Title: Effect of NPLC0393 on the liver proteome of mice with carbon tetrachloride-induced fibrosis [1-162 of 1298]

All mice in this comparison received carbon tetrachloride (CCl4) twice weekly for four weeks to induce liver fibrosis, and one group was also given the small molecule NPLC0393 daily by injection. NPLC0393 is isolated from the herb Gynostemma pentaphyllum and has been reported to limit hepatic stellate cell activation. Whole livers were compared by isobaric-tag proteomics.

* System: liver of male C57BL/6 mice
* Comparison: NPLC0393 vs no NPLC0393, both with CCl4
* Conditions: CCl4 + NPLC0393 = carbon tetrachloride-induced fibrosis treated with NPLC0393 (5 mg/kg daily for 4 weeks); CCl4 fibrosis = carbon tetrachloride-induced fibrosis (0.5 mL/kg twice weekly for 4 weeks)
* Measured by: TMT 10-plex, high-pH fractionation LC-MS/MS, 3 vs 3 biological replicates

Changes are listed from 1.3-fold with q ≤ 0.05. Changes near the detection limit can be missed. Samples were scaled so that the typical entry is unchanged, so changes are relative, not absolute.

Of 7030 proteins compared, 673 were higher and 625 lower in “CCl4 + NPLC0393” than in “CCl4 fibrosis”.

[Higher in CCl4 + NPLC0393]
{"symbol": "Hsd3b5", "name": "NADPH-dependent 3-keto-steroid reductase Hsd3b5", "fold": "6.5-fold"}
{"symbol": "Glul", "name": "Glutamine synthetase", "fold": "5.6-fold"}
{"symbol": "Slco1a1", "name": "Solute carrier organic anion transporter family member 1A1", "fold": "4.7-fold"}
{"symbol": "Mtnd1", "name": "NADH-ubiquinone oxidoreductase chain 1", "fold": "4.7-fold"}
{"symbol": "Mup2", "name": "Major urinary protein 2", "fold": "4.4-fold"}
{"symbol": "Bltp1", "name": "Bridge-like lipid transfer protein family member 1", "fold": "4.2-fold"}
{"symbol": "Atp5f1d", "name": "ATP synthase F(1) complex subunit delta, mitochondrial", "fold": "4.1-fold"}
{"symbol": "Oat", "name": "Ornithine aminotransferase, mitochondrial", "fold": "3.8-fold"}
{"symbol": "Rplp1", "name": "Large ribosomal subunit protein P1", "fold": "3.7-fold"}
{"symbol": "Lhpp", "name": "Phospholysine phosphohistidine inorganic pyrophosphate phosphatase", "fold": "3.6-fold"}
{"symbol": "Hjurp", "name": "Holliday junction recognition protein", "fold": "3.4-fold"}
{"symbol": "Slc1a2", "name": "Excitatory amino acid transporter 2", "fold": "3.2-fold"}
{"symbol": "Abcc1", "name": "Multidrug resistance-associated protein 1", "fold": "2.9-fold"}
{"symbol": "Macrod1", "name": "ADP-ribose glycohydrolase MACROD1", "fold": "2.9-fold"}
{"symbol": "Nudt7", "name": "Peroxisomal coenzyme A diphosphatase NUDT7", "fold": "2.8-fold"}
{"symbol": "Cyp2c54", "name": "Cytochrome P450 2C54", "fold": "2.8-fold"}
{"symbol": "Mpv17l", "name": "Mpv17-like protein", "fold": "2.8-fold"}
{"symbol": "Cyp7b1", "name": "Cytochrome P450 7B1", "fold": "2.8-fold"}
{"symbol": "Ssr1", "name": "Translocon-associated protein subunit alpha", "fold": "2.8-fold"}
{"symbol": "Gstp1", "name": "Glutathione S-transferase P 1", "fold": "2.7-fold"}
{"symbol": "Arap3", "name": "Arf-GAP with Rho-GAP domain, ANK repeat and PH domain-containing protein 3", "fold": "2.7-fold"}
{"symbol": "Cyp2f2", "name": "Cytochrome P450 2F2", "fold": "2.7-fold"}
{"symbol": "Ces3a", "name": "Carboxylesterase 3A", "fold": "2.7-fold"}
{"symbol": "Cyp8b1", "name": "7-alpha-hydroxycholest-4-en-3-one 12-alpha-hydroxylase", "fold": "2.7-fold"}
{"symbol": "Nr1d1", "name": "Nuclear receptor subfamily 1 group D member 1", "fold": "2.6-fold"}
{"symbol": "Eif4a2", "name": "Eukaryotic initiation factor 4A-II", "fold": "2.6-fold"}
{"symbol": "Dolk", "name": "Dolichol kinase", "fold": "2.6-fold"}
{"symbol": "Nat8f3", "name": "N-acetyltransferase family 8 member 3", "fold": "2.6-fold"}
{"symbol": "Sytl5", "name": "Synaptotagmin-like protein 5", "fold": "2.6-fold"}
{"symbol": "Cyp2a5/Cyp2a4", "name": "Cytochrome P450 2A5", "fold": "2.5-fold"}
{"symbol": "Lactb2", "name": "Endoribonuclease LACTB2", "fold": "2.5-fold"}
{"symbol": "Cyp4a12a", "name": "Cytochrome P450 4A12A", "fold": "2.4-fold"}
{"symbol": "Atp5pb", "name": "ATP synthase peripheral stalk subunit b, mitochondrial", "fold": "2.4-fold"}
{"symbol": "Cyp1a2", "name": "Cytochrome P450 1A2", "fold": "2.4-fold"}
{"symbol": "Ugt1a1", "name": "UDP-glucuronosyltransferase 1A1", "fold": "2.4-fold"}
{"symbol": "Rpl39", "name": "Large ribosomal subunit protein eL39", "fold": "2.4-fold"}
{"symbol": "Cyp2e1", "name": "Cytochrome P450 2E1", "fold": "2.4-fold"}
{"symbol": "Csad", "name": "Cysteine sulfinic acid decarboxylase", "fold": "2.4-fold"}
{"symbol": "Nat8f2", "name": "N-acetyltransferase family 8 member 2", "fold": "2.4-fold"}
{"symbol": "Insig2", "name": "Insulin-induced gene 2 protein", "fold": "2.4-fold"}
{"symbol": "Pdcd4", "name": "Programmed cell death protein 4", "fold": "2.4-fold"}
{"symbol": "Mtco1", "name": "Cytochrome c oxidase subunit 1", "fold": "2.4-fold"}
{"symbol": "Ca3", "name": "Carbonic anhydrase 3", "fold": "2.3-fold"}
{"symbol": "Pex11a", "name": "Peroxisomal membrane protein 11A", "fold": "2.3-fold"}
{"symbol": "Atp6v1g1", "name": "V-type proton ATPase subunit G 1", "fold": "2.3-fold"}
{"symbol": "Dhdh", "name": "Trans-1,2-dihydrobenzene-1,2-diol dehydrogenase", "fold": "2.3-fold"}
{"symbol": "Bad", "name": "Bcl2-associated agonist of cell death", "fold": "2.3-fold"}
{"symbol": "Tmem256", "name": "Transmembrane protein 256", "fold": "2.3-fold"}
{"symbol": "Bnip3", "name": "BCL2/adenovirus E1B 19 kDa protein-interacting protein 3", "fold": "2.2-fold"}
{"symbol": "Wdr89", "name": "WD repeat-containing protein 89", "fold": "2.2-fold"}
{"symbol": "Apoo", "name": "MICOS complex subunit Mic26", "fold": "2.2-fold"}
{"symbol": "Ube2d3", "name": "Ubiquitin-conjugating enzyme E2 D3", "fold": "2.2-fold"}
{"symbol": "Ugt2a3", "name": "UDP-glucuronosyltransferase 2A3", "fold": "2.2-fold"}
{"symbol": "Pllp", "name": "Plasmolipin", "fold": "2.2-fold"}
{"symbol": "Dolpp1", "name": "Dolichyldiphosphatase 1", "fold": "2.2-fold"}
{"symbol": "Mif", "name": "Macrophage migration inhibitory factor", "fold": "2.1-fold"}
{"symbol": "Thrsp", "name": "Thyroid hormone-inducible hepatic protein", "fold": "2.1-fold"}
{"symbol": "Gramd1b", "name": "Protein Aster-B", "fold": "2.1-fold"}
{"symbol": "Cyp2d9", "name": "Cytochrome P450 2D9", "fold": "2.1-fold"}
{"symbol": "Selenbp2", "name": "Selenium-binding protein 2", "fold": "2.1-fold"}
{"symbol": "Gbp1", "name": "Guanylate-binding protein 1", "fold": "2.1-fold"}
{"symbol": "Mup17", "name": "Major urinary protein 17", "fold": "2.1-fold"}
{"symbol": "Srd5a1", "name": "3-oxo-5-alpha-steroid 4-dehydrogenase 1", "fold": "2.1-fold"}
{"symbol": "Dennd1b", "name": "DENN domain-containing protein 1B", "fold": "2.1-fold"}
{"symbol": "Mtco2", "name": "Cytochrome c oxidase subunit 2", "fold": "2.1-fold"}
{"symbol": "mt-Nd2", "name": "NADH-ubiquinone oxidoreductase chain 2", "fold": "2-fold"}
{"symbol": "Keg1", "name": "Glycine N-acyltransferase-like protein Keg1", "fold": "2-fold"}
{"symbol": "Lpcat2", "name": "Lysophosphatidylcholine acyltransferase 2", "fold": "2-fold"}
{"symbol": "Ubqln1", "name": "Ubiquilin-1", "fold": "2-fold"}
{"symbol": "Ntm", "name": "Neurotrimin", "fold": "2-fold"}
{"symbol": "Cradd", "name": "Death domain-containing protein CRADD", "fold": "2-fold"}
{"symbol": "Pgpep1", "name": "Pyroglutamyl-peptidase 1", "fold": "2-fold"}
{"symbol": "Mup3", "name": "Major urinary protein 3", "fold": "2-fold"}
{"symbol": "Plcxd2", "name": "PI-PLC X domain-containing protein 2", "fold": "2-fold"}
{"symbol": "Setx", "name": "Probable helicase senataxin", "fold": "2-fold"}
{"symbol": "Ces3b", "name": "Carboxylesterase 3B", "fold": "2-fold"}
{"symbol": "Got2", "name": "Aspartate aminotransferase, mitochondrial", "fold": "2-fold"}
{"symbol": "Bbx", "name": "HMG box transcription factor BBX", "fold": "2-fold"}
{"symbol": "Tspan4", "name": "Tetraspanin-4", "fold": "2-fold"}
{"symbol": "Selenbp1", "name": "Methanethiol oxidase", "fold": "2-fold"}
{"symbol": "Jagn1", "name": "Protein jagunal homolog 1", "fold": "2-fold"}

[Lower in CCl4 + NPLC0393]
{"gene_name": "S100g", "protein_name": "Protein S100-G", "fold": "6-fold"}
{"gene_name": "Pbk", "protein_name": "Lymphokine-activated killer T-cell-originated protein kinase", "fold": "5.2-fold"}
{"gene_name": "Spc24", "protein_name": "Kinetochore protein Spc24", "fold": "4.6-fold"}
{"gene_name": "Top2a", "protein_name": "DNA topoisomerase 2-alpha", "fold": "3.9-fold"}
{"gene_name": "Stmn1", "protein_name": "Stathmin", "fold": "3.6-fold"}
{"gene_name": "Cdk1", "protein_name": "Cyclin-dependent kinase 1", "fold": "3.5-fold"}
{"gene_name": "Clu", "protein_name": "Clusterin", "fold": "3.5-fold"}
{"gene_name": "Ccn1", "protein_name": "CCN family member 1", "fold": "3.4-fold"}
{"gene_name": "Acnat2", "protein_name": "Acyl-coenzyme A amino acid N-acyltransferase 2", "fold": "3.4-fold"}
{"gene_name": "Rrm2", "protein_name": "Ribonucleoside-diphosphate reductase subunit M2", "fold": "3.3-fold"}
{"gene_name": "Ly6d", "protein_name": "Lymphocyte antigen 6D", "fold": "3.2-fold"}
{"gene_name": "Serpina7", "protein_name": "Thyroxine-binding globulin", "fold": "3.2-fold"}
{"gene_name": "Vtn", "protein_name": "Vitronectin", "fold": "3.2-fold"}
{"gene_name": "Igfbp1", "protein_name": "Insulin-like growth factor-binding protein 1", "fold": "3.1-fold"}
{"gene_name": "Spp2", "protein_name": "Secreted phosphoprotein 24", "fold": "3.1-fold"}
{"gene_name": "Mcm5", "protein_name": "DNA replication licensing factor MCM5", "fold": "3.1-fold"}
{"gene_name": "Mcm3", "protein_name": "DNA replication licensing factor MCM3", "fold": "3.1-fold"}
{"gene_name": "Mcm2", "protein_name": "DNA replication licensing factor MCM2", "fold": "3-fold"}
{"gene_name": "Apoa4", "protein_name": "Apolipoprotein A-IV", "fold": "3-fold"}
{"gene_name": "Mcm4", "protein_name": "DNA replication licensing factor MCM4", "fold": "3-fold"}
{"gene_name": "Lgals3", "protein_name": "Galectin-3", "fold": "3-fold"}
{"gene_name": "Fhl2", "protein_name": "Four and a half LIM domains protein 2", "fold": "2.9-fold"}
{"gene_name": "Ifi27l2b", "protein_name": "Interferon alpha-inducible protein 27-like protein 2B", "fold": "2.9-fold"}
{"gene_name": "Mcm7", "protein_name": "DNA replication licensing factor MCM7", "fold": "2.9-fold"}
{"gene_name": "Slc15a3", "protein_name": "Solute carrier family 15 member 3", "fold": "2.8-fold"}
{"gene_name": "Mcm6", "protein_name": "DNA replication licensing factor MCM6", "fold": "2.8-fold"}
{"gene_name": "Tnfrsf12a", "protein_name": "Tumor necrosis factor receptor superfamily member 12A", "fold": "2.8-fold"}
{"gene_name": "Mmp12", "protein_name": "Macrophage metalloelastase", "fold": "2.8-fold"}
{"gene_name": "Atf6", "protein_name": "Cyclic AMP-dependent transcription factor ATF-6 alpha", "fold": "2.7-fold"}
{"gene_name": "Pros1", "protein_name": "Vitamin K-dependent protein S", "fold": "2.7-fold"}
{"gene_name": "Lig1", "protein_name": "DNA ligase 1", "fold": "2.7-fold"}
{"gene_name": "Golm1", "protein_name": "Golgi membrane protein 1", "fold": "2.7-fold"}
{"gene_name": "Ccnd1", "protein_name": "G1/S-specific cyclin-D1", "fold": "2.7-fold"}
{"gene_name": "Sqstm1", "protein_name": "Sequestosome-1", "fold": "2.6-fold"}
{"gene_name": "Mfge8", "protein_name": "Lactadherin", "fold": "2.6-fold"}
{"gene_name": "Rhoc", "protein_name": "Rho-related GTP-binding protein RhoC", "fold": "2.6-fold"}
{"gene_name": "Retreg1", "protein_name": "Reticulophagy regulator 1", "fold": "2.6-fold"}
{"gene_name": "Smc2", "protein_name": "Structural maintenance of chromosomes protein 2", "fold": "2.5-fold"}
{"gene_name": "Smc4", "protein_name": "Structural maintenance of chromosomes protein 4", "fold": "2.5-fold"}
{"gene_name": "Pcna", "protein_name": "Proliferating cell nuclear antigen", "fold": "2.5-fold"}
{"gene_name": "Pola1", "protein_name": "DNA polymerase alpha catalytic subunit", "fold": "2.5-fold"}
{"gene_name": "Crtap", "protein_name": "Cartilage-associated protein", "fold": "2.5-fold"}
{"gene_name": "Fblim1", "protein_name": "Filamin-binding LIM protein 1", "fold": "2.4-fold"}
{"gene_name": "Soat1", "protein_name": "Sterol O-acyltransferase 1", "fold": "2.4-fold"}
{"gene_name": "Lpl", "protein_name": "Lipoprotein lipase", "fold": "2.4-fold"}
{"gene_name": "Il1rn", "protein_name": "Interleukin-1 receptor antagonist protein", "fold": "2.3-fold"}
{"gene_name": "Tmsb10/Tmsb4x", "protein_name": "Thymosin beta-10", "fold": "2.3-fold"}
{"gene_name": "Cd14", "protein_name": "Monocyte differentiation antigen CD14", "fold": "2.3-fold"}
{"gene_name": "Ncam1", "protein_name": "Neural cell adhesion molecule 1", "fold": "2.3-fold"}
{"gene_name": "Fkbp10", "protein_name": "Peptidyl-prolyl cis-trans isomerase FKBP10", "fold": "2.3-fold"}
{"gene_name": "Alox5ap", "protein_name": "Arachidonate 5-lipoxygenase-activating protein", "fold": "2.2-fold"}
{"gene_name": "Angptl4", "protein_name": "Angiopoietin-related protein 4", "fold": "2.2-fold"}
{"gene_name": "Rbm3", "protein_name": "RNA-binding protein 3", "fold": "2.2-fold"}
{"gene_name": "P3h1", "protein_name": "Prolyl 3-hydroxylase 1", "fold": "2.2-fold"}
{"gene_name": "Basp1", "protein_name": "Brain acid soluble protein 1", "fold": "2.1-fold"}
{"gene_name": "Plg", "protein_name": "Plasminogen", "fold": "2.1-fold"}
{"gene_name": "Slc7a8", "protein_name": "Large neutral amino acids transporter small subunit 2", "fold": "2.1-fold"}
{"gene_name": "Fbln2", "protein_name": "Fibulin-2", "fold": "2.1-fold"}
{"gene_name": "Mrc2", "protein_name": "C-type mannose receptor 2", "fold": "2.1-fold"}
{"gene_name": "Ctsl", "protein_name": "Procathepsin L", "fold": "2.1-fold"}
{"gene_name": "Rbp4", "protein_name": "Retinol-binding protein 4", "fold": "2.1-fold"}
{"gene_name": "Grn", "protein_name": "Progranulin", "fold": "2.1-fold"}
{"gene_name": "Mdc1", "protein_name": "Mediator of DNA damage checkpoint protein 1", "fold": "2.1-fold"}
{"gene_name": "Gpx8", "protein_name": "Probable glutathione peroxidase 8", "fold": "2.1-fold"}
{"gene_name": "Serpinh1", "protein_name": "Serpin H1", "fold": "2.1-fold"}
{"gene_name": "Psat1", "protein_name": "Phosphoserine aminotransferase", "fold": "2.1-fold"}
{"gene_name": "Rcn3", "protein_name": "Reticulocalbin-3", "fold": "2.1-fold"}
{"gene_name": "Fen1", "protein_name": "Flap endonuclease 1", "fold": "2-fold"}
{"gene_name": "Hpgds", "protein_name": "Hematopoietic prostaglandin D synthase", "fold": "2-fold"}
{"gene_name": "Fkbp7", "protein_name": "Peptidyl-prolyl cis-trans isomerase FKBP7", "fold": "2-fold"}
{"gene_name": "Prg4", "protein_name": "Proteoglycan 4", "fold": "2-fold"}
{"gene_name": "Hmgcr", "protein_name": "3-hydroxy-3-methylglutaryl-coenzyme A reductase", "fold": "2-fold"}
{"gene_name": "Hid1", "protein_name": "Protein HID1", "fold": "2-fold"}
{"gene_name": "Sh3pxd2b", "protein_name": "SH3 and PX domain-containing protein 2B", "fold": "2-fold"}
{"gene_name": "Nucb2", "protein_name": "Nucleobindin-2", "fold": "2-fold"}
{"gene_name": "Col12a1", "protein_name": "Collagen alpha-1(XII) chain", "fold": "2-fold"}
{"gene_name": "Thbd", "protein_name": "Thrombomodulin", "fold": "1.9-fold"}
{"gene_name": "Mad2l1", "protein_name": "Mitotic spindle assembly checkpoint protein MAD2A", "fold": "1.9-fold"}
{"gene_name": "Abhd2", "protein_name": "Monoacylglycerol lipase ABHD2", "fold": "1.9-fold"}
{"gene_name": "Tgfb1i1", "protein_name": "Transforming growth factor beta-1-induced transcript 1 protein", "fold": "1.9-fold"}
{"gene_name": "Pla2g12a", "protein_name": "Group XIIA secretory phospholipase A2", "fold": "1.9-fold"}

The drug largely opposes the CCl4 response. Pericentral hepatocyte proteins such as glutamine synthetase, ornithine aminotransferase, Cyp7b1, Slc1a2 and Hsd3b5 are higher, while replication proteins (MCMs, Top2a, Cdk1, Pbk) and injury-associated galectin-3, Mmp12 and clusterin are lower. Because the drug was given alongside CCl4, these differences may mostly reflect less liver injury and fewer shifts in cell composition, not direct drug targets.